PPIH (Peptidyl-prolyl cis-trans isomerase) in Equus caballus

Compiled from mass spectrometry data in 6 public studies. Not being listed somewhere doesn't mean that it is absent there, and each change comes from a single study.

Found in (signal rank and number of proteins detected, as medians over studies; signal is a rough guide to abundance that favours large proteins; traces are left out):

• articular cartilage	#1200 of 3000 (1 study)
• myofibroblasts	#1200 of 3200 (1 study)
• superficial digital flexor tendon	#1800 of 4600 (1 study)
• left atrium	#1600 of 3100 (3 studies, 1400 to 2700)
• right atrium	#1900 of 3900 (2 studies, 1300 to 2500)
• common digital extensor tendon	#1900 of 3800 (1 study)
• deep digital flexor tendon	#2100 of 3900 (1 study)
• left ventricle	#2100 of 3600 (2 studies, 1400 to 2800)
• right ventricle	#2600 of 4600 (1 study)